== Mus musculus Tfb2m (Dimethyladenosine transferase 2, mitochondrial) [Q3TL26] ==

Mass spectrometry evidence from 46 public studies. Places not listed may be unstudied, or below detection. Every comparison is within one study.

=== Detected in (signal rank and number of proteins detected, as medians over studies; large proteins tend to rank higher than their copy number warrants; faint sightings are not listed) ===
- heart left ventricle | no. 2500 of 5100 (1 study)
- activated CD4+ T cells | no. 2500 of 4800 (1 study)
- brown adipose tissue | no. 2900 of 6100 (3 studies, 2100 to 3600)
- pancreatic cancer cells | no. 3300 of 7100 (1 study)
- cardiomyocytes | no. 3000 of 5800 (2 studies, 3000 to 3100)
- retina | no. 3100 of 5800 (1 study)
- colon epithelium (Mus musculus with Citrobacter rodentium) | no. 3400 of 6300 (1 study)
- heart | no. 3000 of 4900 (2 studies, 2700 to 3400)
- IMG microglial cells | no. 3900 of 7700 (2 studies, 2500 to 5300)
- subcutaneous adipose tissue | no. 4100 of 8700 (1 study)
- embryonic fibroblasts | no. 3900 of 7700 (3 studies, 1600 to 4200)
- NIH-3T3 cells | no. 3900 of 6800 (1 study)
- B16-F10 cells | no. 4100 of 7400 (1 study)
- left ventricle | no. 3400 of 5100 (2 studies, 3000 to 3900)
- embryonic stem cells | no. 3600 of 5500 (2 studies, 2800 to 4300)
- visceral adipose tissue | no. 4500 of 8700 (1 study)
- CD8+ T cells | no. 4200 of 6800 (3 studies, 2600 to 5400)
- Neuro-2a cells | no. 4300 of 7200 (2 studies, 3900 to 4700)
- hepatoma cells | no. 4700 of 8600 (1 study)
- adipose tissue | no. 4400 of 6500 (1 study)
- hematopoietic progenitor cells | no. 4600 of 6600 (1 study)
- Hepa 1-6 cells | no. 5000 of 7800 (1 study)
- MIN6 cells | no. 5800 of 8300 (1 study)
- kidney | no. 6700 of 11000 (1 study)
- liver | no. 7000 of 11000 (1 study)

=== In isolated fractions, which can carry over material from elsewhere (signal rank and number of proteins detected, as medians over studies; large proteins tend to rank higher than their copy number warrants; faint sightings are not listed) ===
- brown adipose tissue, mitochondria | no. 240 of 1100 (1 study)
- heart left ventricle, soluble fraction | no. 1500 of 5500 (1 study)

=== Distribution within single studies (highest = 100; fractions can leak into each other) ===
- fractions of 4T1 cells: blebbisomes 100, motile vesicles 94, 2800 g pellet 12, small extracellular vesicles 9, down to large extracellular vesicles 4

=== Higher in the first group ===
- primary B cells from mouse lymph nodes; activated vs naive: quantified only in Activated control (n=3)
- CD19+ B cells sorted from lymph nodes of adult C57BL/6 mice; LPS and IL-4 (24 h) vs naive: quantified only in LPS + IL-4 (n=3)
- B cells purified from lymph nodes of adult C57BL/6 mice; anti-IgM (40 h) vs naive: quantified only in IgM (n=3)
- B cells purified from lymph nodes of adult C57BL/6 mice; anti-IgM + anti-CD40 (40 h) vs naive: quantified only in IgM + CD40 (n=3)
- B cells purified from lymph nodes of adult C57BL/6 mice; anti-IgM + anti-CD40 + IL-4 (40 h) vs naive: quantified only in IgM + CD40 + IL-4 (n=3)
- B cells purified from lymph nodes of adult C57BL/6 mice; anti-IgM + IL-4 (40 h) vs naive: quantified only in IgM + IL-4 (n=3)
- brown adipose tissue of adult mice; germline Ucp1 knockout vs wild type: 1.9-fold (n=8)
- primary CD4+ T cells from mice transduced with an empty vector; CD3/CD28 activation for 24 h vs non-stimulated, empty vector: 2.2-fold (n=4)
- primary CD4+ T cells from mice transduced with an empty vector; CD3/CD28 activation for 48 h vs non-stimulated, empty vector: 2.8-fold (n=4)
- EpCAM+ colonic epithelial cells sorted from distal colon of C57BL/6 mice; wild-type C. rodentium-attached cells (6 dpi) vs uninfected: 1.3-fold (n=3)
- EpCAM+ colonic epithelial cells sorted from distal colon of C57BL/6 mice; CRM12 C. rodentium-attached cells (6 dpi) vs uninfected: 1.4-fold (n=3)
- gastrocnemius muscle of adult male mice; muscle-specific Taz knockout vs wild type, both on high-fat control diet: 1.9-fold (n=5)
- intestinal epithelial cells isolated from the colon of mice; wild-type Citrobacter rodentium infection vs uninfected: 1.5-fold (n=2)
- liver of mice; liver-specific Lonp1 knockout vs wild type: 6.9-fold (n=3)
- subcutaneous white adipose tissue of male C57BL/6J mice; cold (5 °C) vs thermoneutral (30 °C), 3 weeks: 5.9-fold (n=5)

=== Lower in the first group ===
- brown adipose tissue of adult male C57BL/6J mice; diet-induced obesity (high-fat diet) vs normal chow control: 1.7-fold (n=6)
- EpCAM+ colonic epithelial cells sorted from distal colon of C57BL/6 mice; C. rodentium-attached vs non-attached cells, wild-type infection at 6 dpi: 1.6-fold (n=3)
- EpCAM+ colonic epithelial cells sorted from distal colon of C57BL/6 mice; C. rodentium-attached vs non-attached cells, CRM12 infection at 6 dpi: 1.4-fold (n=3)
- ultrapure mitochondria isolated from hearts of 17-week-old mice; Ssbp1 knockout vs control: 2.8-fold (n=5)
- livers of adult female mice after 24 h fasting; hepatocyte Tsc1 knockout with RagA GTP vs wild type: 1.3-fold (n=4)
- right ventricle of mice; Pkp2 conditional knockout vs control: 2.6-fold (n=5)

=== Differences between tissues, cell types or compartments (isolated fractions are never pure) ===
- extracellular vesicles from mouse 4T1 breast cancer cells; MoVes vs small EVs: 11-fold higher (n=3)
- extracellular vesicles from mouse 4T1 breast cancer cells; MoVes vs large EVs: 22-fold higher (n=3)